== Chlorocebus sabaeus PDZD11 PDZ domain-containing protein [A0A0D9RGT0] ==

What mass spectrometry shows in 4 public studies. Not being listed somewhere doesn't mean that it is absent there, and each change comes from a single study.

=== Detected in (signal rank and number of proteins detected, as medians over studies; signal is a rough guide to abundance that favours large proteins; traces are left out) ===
• Vero E6 cells (Chlorocebus sabaeus with Severe acute respiratory syndrome coronavirus 2)	rank 1900 of 4400 (3 studies, 1300 to 3700)
• Vero E6 cells	rank 3600 of 6100 (1 study)
• COS-7 cells	rank 4300 of 7900 (1 study)